PDIL2-1 (Protein disulfide isomerase) in Zea mays

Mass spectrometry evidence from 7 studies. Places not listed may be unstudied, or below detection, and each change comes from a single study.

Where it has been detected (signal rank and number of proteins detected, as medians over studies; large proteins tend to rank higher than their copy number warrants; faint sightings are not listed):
• root (Zea mays with Herbaspirillum seropedicae)	rank 460 of 1000 (1 study)
• root	rank 580 of 1000 (3 studies, 500 to 650)
• leaf	rank 750 of 1600 (2 studies, 680 to 830)

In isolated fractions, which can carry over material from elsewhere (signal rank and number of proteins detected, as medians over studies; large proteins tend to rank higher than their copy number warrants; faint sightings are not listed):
• root, soluble fraction	rank 220 of 1100 (1 study)
• leaf, depleted of abundant proteins	rank 580 of 2100 (1 study)

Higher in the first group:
• leaves of popcorn maize seedlings of the osmotic-tolerant inbred line 1824-2 | PEG osmotic stress vs control in tolerant line | 2-fold (n=3)
• leaves of popcorn maize seedlings of the osmotic-sensitive inbred line 1877-3 | PEG osmotic stress vs control in sensitive line | 6-fold (n=3)